**SAUSA300_2076, Putative aldehyde dehydrogenase in Staphylococcus aureus [Q2FF06]**

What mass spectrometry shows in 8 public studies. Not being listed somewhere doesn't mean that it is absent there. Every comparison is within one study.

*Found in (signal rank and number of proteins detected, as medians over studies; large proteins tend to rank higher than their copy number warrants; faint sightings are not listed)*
  cultured cells [#200 of 1400 (7 studies, 40 to 480)]

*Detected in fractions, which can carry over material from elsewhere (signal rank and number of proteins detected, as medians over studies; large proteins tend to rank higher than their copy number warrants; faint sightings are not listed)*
  cultured cells, cell surface [#67 of 560 (1 study)]

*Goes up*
  Staphylococcus aureus USA300 JE2 transposon mutants grown overnight in Todd Hewitt broth; Stk1 (pknB) disruption vs control sdrE disruption: 2x (n=4)
  cells of Staphylococcus aureus USA300 LAC grown in TSB; 6 h vs 3 h of growth: 1.6x (n=4)
  cells of Staphylococcus aureus USA300 LAC grown in TSB; 16 h vs 3 h of growth: 2.5x (n=4)
  Staphylococcus aureus JE2 (MRSA) cultures grown on agar; growth on bovine serum vs growth on BHI: 2.4x (n=5)
  Staphylococcus aureus JE2 (MRSA) cultures grown on agar; growth in milk vs growth on BHI: 2.7x (n=5)